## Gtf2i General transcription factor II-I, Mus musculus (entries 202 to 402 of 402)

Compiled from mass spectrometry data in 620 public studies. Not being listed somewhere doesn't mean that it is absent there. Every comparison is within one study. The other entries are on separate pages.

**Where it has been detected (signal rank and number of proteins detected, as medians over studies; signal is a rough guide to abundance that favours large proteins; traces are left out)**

cerebral cortex [rank 2200 of 5600 (12 studies, middle half 1500 to 2800)]
right atrium [rank 2200 of 5500 (2 studies, 1800 to 2500)]
lymph node fibroblastic reticular cells [rank 1500 of 2800 (1 study)]
Pfa1 embryonic fibroblasts [rank 1300 of 1900 (1 study)]
circle of Willis [rank 1900 of 4000 (1 study)]
cardiac endothelial cells [rank 1400 of 2100 (1 study)]
proximal colon [rank 2300 of 5900 (1 study)]
activated T cells [rank 1500 of 2300 (1 study)]
distal colon [rank 2400 of 6000 (1 study)]
left atrium [rank 2200 of 5300 (2 studies, 1900 to 2600)]
RAW264.7 cells (Mus musculus with Streptococcus suis) [rank 1600 of 2800 (1 study)]
spinal cord macrophages [rank 2800 of 8400 (1 study)]
blood myeloid cells [rank 2400 of 6000 (1 study)]
sciatic nerve [rank 2500 of 6400 (5 studies, 1600 to 2900)]
heart [rank 2100 of 4400 (20 studies, middle half 1600 to 2800)]
subcutaneous adipose tissue [rank 3000 of 8700 (1 study)]
lens fiber cells [rank 1500 of 2300 (1 study)]
Hoxb8-derived macrophages [rank 2100 of 4300 (1 study)]
ventral tegmental area [rank 1800 of 3200 (1 study)]
hippocampus [rank 2200 of 4900 (28 studies, middle half 1900 to 2600)]
thoracic aorta [rank 2800 of 7900 (1 study)]
liver [rank 2400 of 5400 (57 studies, middle half 2100 to 2900)]
pancreatic cancer cells [rank 2800 of 7100 (1 study)]
visceral adipose tissue [rank 3100 of 8700 (1 study)]
cecum [rank 2100 of 4200 (1 study)]
striatum [rank 2500 of 5700 (7 studies, 1800 to 3300)]
γδT17 cells [rank 2600 of 6100 (1 study)]
intestine [rank 2900 of 7600 (3 studies, 1300 to 3400)]
Hepa 1-6 cells [rank 2700 of 6100 (2 studies, 2300 to 3000)]
Paneth cells [rank 2300 of 4600 (1 study)]
gonadal adipose tissue [rank 2800 of 6400 (1 study)]
midbrain [rank 2500 of 5100 (1 study)]
lung neutrophils [rank 2200 of 3800 (1 study)]
corpus callosum [rank 2500 of 5100 (2 studies, 2400 to 2700)]
aorta [rank 2400 of 4400 (3 studies, 1900 to 3000)]
mixed forebrain culture [rank 2100 of 3300 (1 study)]
C2C12 myotubes [rank 2200 of 3800 (3 studies, 1700 to 2400)]
GT1-7 cells [rank 2200 of 3700 (1 study)]
Paneth cells (Mus musculus with Salmonella enterica) [rank 2400 of 4600 (1 study)]
splenic red pulp macrophages [rank 2900 of 6400 (1 study)]
right ventricle [rank 2500 of 4900 (3 studies, 1900 to 2800)]
cultured microglia [rank 3100 of 7000 (1 study)]
hypothalamus [rank 2900 of 6300 (5 studies, 2000 to 3600)]
marginal zone B cells [rank 2600 of 4900 (1 study)]
splenic marginal zone B cells [rank 2700 of 4900 (1 study)]
small intestine [rank 3000 of 6000 (2 studies, 2600 to 3300)]
brown adipose tissue [rank 2800 of 5300 (6 studies, 1500 to 3300)]
epididymal white adipose tissue [rank 2900 of 5500 (4 studies, 1800 to 3600)]
gonadal white adipocytes [rank 3400 of 7600 (1 study)]
left ventricle [rank 2700 of 4900 (4 studies, 2000 to 2900)]
intestinal epithelial cells [rank 3300 of 7300 (1 study)]
adipose tissue [rank 3200 of 6500 (1 study)]
spinal cord [rank 2900 of 5300 (2 studies, 2300 to 3600)]
muscle [rank 2400 of 3500 (1 study)]
pericytes [rank 2900 of 5000 (1 study)]
gastric epithelial cells [rank 2700 of 4400 (1 study)]
quadriceps muscle [rank 2800 of 4700 (2 studies, 2600 to 3100)]
tendon [rank 2500 of 3600 (1 study)]
calvarial osteoblasts [rank 3000 of 4800 (1 study)]
cortex [rank 3200 of 5400 (2 studies, 2700 to 3700)]
blastocyst [rank 3000 of 4400 (3 studies, 2600 to 3300)]
subcutaneous white adipose tissue [rank 3600 of 6100 (3 studies, 2900 to 3900)]
soleus muscle [rank 3200 of 4800 (3 studies, 2800 to 3200)]
mini-oocytes [rank 4000 of 6000 (1 study)]

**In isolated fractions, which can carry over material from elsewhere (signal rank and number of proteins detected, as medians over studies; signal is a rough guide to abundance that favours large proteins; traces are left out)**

early differentiated embryonic stem cells, chromatin [rank 100 of 4200 (1 study)]
epiblast stem cells, chromatin [rank 100 of 4000 (1 study)]
brain endothelial cells, extracellular vesicles [rank 180 of 4900 (1 study)]
embryonic stem cells, chromatin [rank 180 of 4200 (3 studies, 160 to 910)]
embryonic stem cells, nuclear extract [rank 250 of 3200 (2 studies, 210 to 290)]
pancreas, soluble fraction [rank 300 of 4000 (1 study)]
brain, pericentric heterochromatin [rank 280 of 2800 (1 study)]
embryonic fibroblasts, chromatin gradient fraction 5 [rank 140 of 570 (1 study)]
embryonic stem cells, cell surface [rank 190 of 1000 (1 study)]
C2C12 cells, nucleus [rank 550 of 5800 (1 study)]
embryonic fibroblasts, chromatin gradient fraction 4 [rank 340 of 1900 (1 study)]
embryonic stem cells, nucleus [rank 520 of 4200 (3 studies, 130 to 740)]
retina outer nuclear layer, outer nuclear layer [rank 450 of 3200 (1 study)]
brain, nucleus [rank 500 of 3100 (1 study)]
stem cells, chromatin [rank 670 of 4600 (1 study)]
embryonic stem cells, cytosol [rank 620 of 3300 (1 study)]
cerebral cortex, synaptoneurosomes [rank 1000 of 8600 (1 study)]
heart left ventricle, soluble fraction [rank 710 of 3800 (1 study)]
forebrain excitatory neurons, nucleus [rank 560 of 2100 (1 study)]
embryonic fibroblasts, chromatin gradient fraction 2 [rank 530 of 1900 (1 study)]
cancer-associated fibroblasts, culture medium [rank 750 of 3400 (1 study)]
bone marrow, membranes [rank 1200 of 8500 (1 study)]
pluripotent stem cells, chromatin [rank 1000 of 5600 (1 study)]
brown adipose tissue, mitochondria [rank 940 of 4300 (1 study)]
frontal cortex, synaptosomes [rank 820 of 3000 (1 study)]
C2C12 cells, cytoplasm [rank 1300 of 6900 (1 study)]
heart, membranes [rank 1200 of 4900 (1 study)]
brain microvessels, microvascular fragments [rank 1700 of 9100 (1 study)]
small intestinal epithelial cells, cytosol [rank 1300 of 4900 (1 study)]
bone marrow, cytoplasm [rank 1900 of 7300 (1 study)]
hippocampus, cytosol [rank 2300 of 7800 (1 study)]

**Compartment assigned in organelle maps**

nucleus [liver, RAW264.7 cells]
nucleus, including nuclear pore complex [cortical neurons]
nuclear chromatin [E14TG2a cells]
chromatin [E14TG2a cells]

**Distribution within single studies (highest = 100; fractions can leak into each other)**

mesangial cells 100, glomerular endothelial cells 97, podocytes 47
brain pericentric heterochromatin 100, brain nucleus 82, liver pericentric heterochromatin 23, liver nucleus 12
microglia 100, BV-2 cells 16, cultured microglia 9
bone marrow 100, spleen 89, kidney 80, brain 72, down to heart 39
paw skin 100, dorsal root ganglion 75, sciatic nerve 51, dorsal spinal cord 42
fractions of neural stem cells: nucleus 100, whole 31, cytosol 6
fractions of 4T1 cells: large extracellular vesicles 100, small extracellular vesicles 83, 2800 g pellet 74, blebbisomes 66, down to motile vesicles 33

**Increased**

8-cell embryo vs 4-cell embryo — mouse oocytes and preimplantation embryos — 2x (n=3)
LPS + IL-4 stimulation vs naive — primary B cells from mouse lymph nodes, activated in culture — 1.7x (n=3)
activated vs naive — primary B cells from mouse lymph nodes — 2x (n=3)
anti-CD40 + IL-4 (40 h) vs naive — B cells purified from lymph nodes of adult C57BL/6 mice — 1.9x (n=3)
anti-IgM (40 h) vs naive — B cells purified from lymph nodes of adult C57BL/6 mice — 1.8x (n=3)
anti-IgM + anti-CD40 (40 h) vs naive — B cells purified from lymph nodes of adult C57BL/6 mice — 1.8x (n=3)
anti-IgM + anti-CD40 + IL-4 (40 h) vs naive — B cells purified from lymph nodes of adult C57BL/6 mice — 2x (n=3)
anti-IgM + IL-4 (40 h) vs naive — B cells purified from lymph nodes of adult C57BL/6 mice — 2.1x (n=3)
blastocyst vs full-grown oocyte — blastocysts from C57BL/6J female x PWK/PhJ male mice, cultured in vitro from 8-cell embryos vs full-grown oocytes of C57BL/6J female mice — quantified only in Blastocyst (n=2)
LPS plus dexamethasone vs LPS alone (24 h) — bone marrow-derived macrophages differentiated in vitro with M-CSF from C57BL/6J mice — 1.6x (n=4)
Candida albicans infection (5 days) vs PBS injection — flow-sorted bone marrow neutrophils of adult mice — 5.3x (n=3)
Emc3 knockout vs floxed control — brown adipose tissue of mice — 1.5x (n=3)
untreated culture for 12 h vs 0 h — cultured early preimplantation embryos of mice — 5.2x (n=2)
72 h of epiblast-like cell induction vs untreated — mouse embryonic stem cells (E14TG2a) differentiated towards epiblast-like cells — 1.7x (n=4)
2iL to serum/LIF for 7 days vs 2iL — mouse E14Tg2a embryonic stem cells — 1.5x (n=3)
XO vs XX wild type — female 1.8 XX mouse embryonic stem cells — 1.5x (n=6)
72 h vs 0 h — mouse embryonic stem cell-derived gastruloids — 1.8x (n=3)
96 h vs 0 h — mouse embryonic stem cell-derived gastruloids — 2.2x (n=3)
120 h vs 0 h — mouse embryonic stem cell-derived gastruloids — 2.4x (n=3)
unilateral ureteral obstruction vs sham operation — kidney of adult mice — 2x (n=5)
activated (CD11a-positive) vs control (CD11a-negative) CD4+ T cells, in P2rx7 knockout mice — flow-sorted splenic CD4+ T cells from Plasmodium chabaudi-infected mice at day 6 of infection — 1.7x (n=3)

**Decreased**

Compound 27 Elovl1 inhibitor (7 days) vs vehicle — membrane fraction of bone marrow cells from INR leukemic mice co-cultured with bone marrow endothelial cells — 1.5x (n=3)
Igf2 GGCT motif deletion vs wild type — C2C12 mouse myoblast cell lysates — 2.9x
sorafenib vs DMSO — C2C12 mouse myotubes — 2.5x (n=3)
CD3/CD28 activation for 48 h vs non-stimulated, empty vector — primary CD4+ T cells from mice transduced with an empty vector — 1.5x (n=4)
C. rodentium-attached vs non-attached cells, wild-type infection at 6 dpi — EpCAM+ colonic epithelial cells sorted from distal colon of C57BL/6 mice — 1.6x (n=3)
ZNG1 mutant vs wild type, both with Beng50 — cultured mouse cells with mutant ZNG1 vs cultured mouse cells with wild-type ZNG1 — 2.1x (n=4)
medium from Atg7 knockout adipocytes vs medium from wild type adipocytes, both on high-fat diet — medium conditioned for 24 h by gonadal white adipose tissue adipocytes from high-fat-diet-fed mice — 1.8x (n=4)
cardiac-specific Cox10 knockout vs wild type — heart of young mice — 1.3x (n=5)
6-AN/Cys@ZIF-8 (24 h) vs untreated — mouse Hepa1-6 hepatoma cells — 2x (n=4)
Lrrc58 siRNA A vs scramble siRNA — primary hepatocytes isolated from mouse liver, cultured — 1.3x (n=5)
hypoxia (10% O2) 48 h vs normoxia — mouse HL-1 cardiomyocyte cells — 2.3x (n=3)
day 4 neutrophils vs day 0 progenitors, control cells — neutrophils differentiated from mouse Hoxb8 cells for 4 days vs mouse Hoxb8 cell-derived progenitors, before differentiation — 5.2x (n=3)
differentiated enterocyte-like state (Wnt inhibition with IWP-2) vs crypt-like state (Wnt stimulation with CHIR99021) — mini-gut organoids grown from mouse Lgr5+ intestinal stem cells in Matrigel — 2.6x (n=3)
differentiated (Wnt inhibition, IWP-2) vs crypt-like (Wnt stimulation, CHIR99021) — mini-gut organoids grown in Matrigel from mouse Lgr5+ intestinal stem cells — 2.6x (n=3)
4 weeks vs 1 week of age — kidney of C57BL/6J mice — 2.1x (n=10)
4 weeks vs 1 week of age — liver of C57BL/6J mice — 1.6x (n=10)
bleomycin vs saline, in Vcan heterozygous mice — lung tissue of mice — 2.3x (n=3)
LPS (100 ng/ml, 24 h) vs untrained — macrophages differentiated in culture from mouse Hoxb8 progenitors with M-CSF — 1.9x (n=4)
poly(I:C) (10 µg/ml, 24 h) vs untrained — macrophages differentiated in culture from mouse Hoxb8 progenitors with M-CSF — 1.9x (n=4)
IgE and IL-4 vs untreated — cultured primary mouse mast cells — 1.8x (n=4)
IgE, IL-4 and IL-33 vs untreated — cultured primary mouse mast cells — 1.6x (n=4)
osmotic stress (sucrose 450 mosm/L, 24 h) vs control medium, both mock transfected — mouse embryonic fibroblast (MEF) cells — 1.8x (n=5)
osmotic stress (sucrose 450 mosm/L, 24 h) vs control medium, both Bpgm knockdown — mouse embryonic fibroblast (MEF) cells — 2x (n=5)
tirapazamine-resistant subline (kept in 5 µM tirapazamine) vs parental line — mouse MH22a hepatoma cells — 1.5x (n=3)
Cln3Δex7/8 homozygous vs control, at 12 months of age — acutely isolated (CD11b MACS) microglia from mice — 1.6x (n=4)
valinomycin vs vehicle — mouse NIH-3T3 fibroblasts — quantified only in DMSO control (n=3)
postnatal day 5 vs day 2 — oocytes isolated from mouse ovaries — 2.5x (n=6)
beta-cell Vps41 knockout vs floxed control — pancreatic islets of female mice — 1.7x (n=3)
IFN-γ and LPS (24 h) vs untreated — mouse RAW264.7 macrophage cell line — 2.1x (n=3, technical repeats)
IL-4 (48 h) vs untreated — mouse RAW264.7 macrophage cell line — 2.8x (n=3, technical repeats)
imiquimod with vehicle gel vs vehicle gel only — back skin of adult mice — 1.8x (n=6)
zygotene vs leptotene spermatocytes — sorted male germ cells from mouse testis — 2.2x (n=3)

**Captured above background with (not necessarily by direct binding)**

doxycycline-induced V2 complementation vs no doxycycline — BiCAP GFP-trap pull-downs of FAM134B1-Venus fragment complexes from C2C12 myotubes — 3.3x (n=4)
FAM134B1/FAM134B2 complex pull-down vs uninduced control — BiCAP GFP-trap pull-downs of FAM134B1-Venus fragment complexes from C2C12 myotubes — 2.8x (n=4)
MECP2 BioID pull-down vs luciferase BioID control — BioID streptavidin pull-downs from cultured mouse cortical neurons — 2.6x (n=3)
EdU pulse vs DMSO control, harvested immediately — streptavidin pull-downs of EdU-labelled DNA-bound proteins from murine polyomavirus-infected C57 mouse embryonic fibroblasts — 17x (n=5)
EdU pulse-chase (2 h) vs DMSO control with 2 h chase — streptavidin pull-downs of EdU-labelled DNA-bound proteins from murine polyomavirus-infected C57 mouse embryonic fibroblasts — 13x (n=5)
BirA*-LSD1 pull-down vs BirA*-NLS, before retinoic acid — streptavidin pull-downs from mouse embryonic stem cells stably expressing BirA* fusion proteins — 6x (n=4)
BirA*-LSD1 pull-down vs BirA*-NLS, retinoic acid for 24 h — streptavidin pull-downs from mouse embryonic stem cells stably expressing BirA* fusion proteins — 8.3x (n=4)
BirA*-LSD1 pull-down vs BirA*-NLS, retinoic acid for 66 h — streptavidin pull-downs from mouse embryonic stem cells stably expressing BirA* fusion proteins — 4.6x (n=4)
full-length ZFP57-TurboID pull-down vs TurboID alone — streptavidin pull-downs of biotinylated proteins from nuclei of mouse embryonic stem cells — 4.7x (n=4)
anti-SPOCD1 IP from K464A mutant testes vs control rabbit serum IP — immunoprecipitates from E16.5 foetal testes of mice — 3.4x (n=3)
anti-TPR IP vs control rabbit serum IP — immunoprecipitates from wild-type E16.5 foetal testes of mice — quantified only in TPR IP (n=3)
biotin-labelled p300 proximity pull-down vs no-biotin control — streptavidin pull-downs from mouse gastruloids expressing a p300 proximity-labelling fusion — 5.6x (n=3)

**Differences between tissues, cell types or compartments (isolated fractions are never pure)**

MoVes vs small EVs — extracellular vesicles from mouse 4T1 breast cancer cells — 2.3x lower (n=3)
MoVes vs large EVs — extracellular vesicles from mouse 4T1 breast cancer cells — 3.5x lower (n=3)
CD11b-high vs CD11b-low precursors, both from control mice — Mus musculus bone marrow monocytes — 1.5x lower (n=4)
brain capillary fraction vs whole brain lysate — Mus musculus — 2.3x higher (n=4)
isolated brain endothelial cells vs full brain tissue — Mus musculus — 2.6x higher (n=4)
cerebellum vs hippocampus, males — Mus musculus synaptic membranes — 2.2x higher (n=4)
dentate gyrus granule cells vs CA pyramidal cells — Mus musculus — 3.2x higher (n=2)
dorsal spinal cord vs dorsal root ganglia — Mus musculus — 1.8x lower (n=6)
BFP-positive vs reporter-negative cells — FACS-sorted cells from mouse embryonic stem cell-derived gastruloids — 2.3x lower (n=3)
Lgr5-high cells vs Lgr5-low cells — Mus musculus — 1.6x higher (n=12)
nucleus vs whole cell input — mouse neural stem cells — 3.2x higher (n=4)
nucleus vs cytosol — mouse neural stem cells — 16x higher (n=4)
sorted mast cells vs total peritoneal exudate cells — Mus musculus — 1.6x higher (n=6)
podocytes vs endothelial cells — Mus musculus — 2.1x lower (n=5)
preCFU-E vs preMegE, both wild type — Mus musculus — 1.6x lower (n=3)
outer nuclear layer vs photoreceptor segments, in control mice — Mus musculus — 4.4x higher (n=6)
exosomes vs parental cell lysate — Mus musculus T-cell blasts — 14x lower (n=3)
exosomes vs parental cell lysate — Mus musculus T-cell blasts — 16x lower (n=3)
thymus vs spleen — Mus musculus — 1.7x lower (n=3)

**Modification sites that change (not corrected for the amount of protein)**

S103 phosphorylation (Q9ESZ8): insulin stimulation vs no insulin, both untreated — 3T3-L1 adipocytes differentiated in culture from fibroblasts — quantified only in control insulin (n=4)
S103 phosphorylation (Q9ESZ8): insulin (100 nM, 10 min) vs no insulin, in control cells — mouse 3T3-L1 adipocytes differentiated in culture — quantified only in control insulin (n=6)
S103 phosphorylation (Q9ESZ8): insulin (100 nM, 10 min) vs no insulin, in dexamethasone-treated cells — mouse 3T3-L1 adipocytes differentiated in culture — quantified only in dex insulin (n=4)
S103 phosphorylation (Q9ESZ8): insulin (100 nM, 10 min) vs no insulin, in MPQ-treated cells — mouse 3T3-L1 adipocytes differentiated in culture — quantified only in MPQ insulin (n=4)
S210 phosphorylation (Q9ESZ8): etoposide (0.5 µM, 4 h) vs untreated — mouse embryonic stem cells grown in SILAC medium — 2.3x lower (n=2)
S412 phosphorylation (Q9ESZ8): pilocarpine-induced status epilepticus vs mock treatment, both 4 h after, diazepam given to both — hippocampus of adult male C57BL/6N mice — 1.6x higher (n=4)
S695 phosphorylation (Q9ESZ8): chronic insulin vs untreated, both insulin-stimulated — mouse 3T3-L1 adipocytes differentiated in culture — 2x lower (n=4)
S695 phosphorylation (Q9ESZ8): day 3 vs day 1 after plating, wild-type Erk1 — mouse NIH3T3 cell clones stably expressing human Erk1 — 2.8x lower (n=3)
S823 phosphorylation (Q9ESZ8): EPO vs untreated, wild-type JAK2 — mouse Ba/F3 pro-B cells expressing JAK2 — quantified only in WT EPO (n=4)
T558 phosphorylation (Q9ESZ8): day 3 vs day 1 after plating, wild-type Erk1 — mouse NIH3T3 cell clones stably expressing human Erk1 — 3.8x lower (n=3)
T558 phosphorylation (Q9ESZ8): day 3 vs day 1 after plating, Erk1 R84S — mouse NIH3T3 cell clones stably expressing human Erk1 — 3.4x lower (n=3)